**PF3D7_1107900 – Mechanosensitive ion channel protein, putative in Plasmodium falciparum**

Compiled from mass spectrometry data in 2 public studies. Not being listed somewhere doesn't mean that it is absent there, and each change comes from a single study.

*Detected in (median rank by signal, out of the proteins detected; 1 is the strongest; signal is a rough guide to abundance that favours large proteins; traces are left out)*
- cultured cells [#2400 of 4200 (1 study)]
- gametocytes [#3200 of 4700 (1 study)]

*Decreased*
- GID2 knockout vs wild type [Plasmodium falciparum parasites in cultured human red blood cells, whole cell lysate]: 2-fold (n=5)
- GD1 knockout vs wild type, day 5 [Plasmodium falciparum gametocytes in cultured human red blood cells]: 2.2-fold (n=5)
- DPL deletion vs wild type, day 6 [Plasmodium falciparum IGP2 gametocytes in cultured human red blood cells]: 3.5-fold (n=4)
- DPL deletion vs wild type, day 9 [Plasmodium falciparum IGP2 gametocytes in cultured human red blood cells]: 9.5-fold (n=4)
- DPL deletion vs wild type, day 12 [Plasmodium falciparum IGP2 gametocytes in cultured human red blood cells]: 8.7-fold (n=4)

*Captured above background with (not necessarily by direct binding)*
- rapalog-induced miniTurbo recruitment to PfVAP vs no rapalog [streptavidin pull-downs from Plasmodium falciparum 3D7 blood-stage parasites expressing 2xFKBP-PfVAP and FRB-miniTurbo]: 2.5-fold (n=3)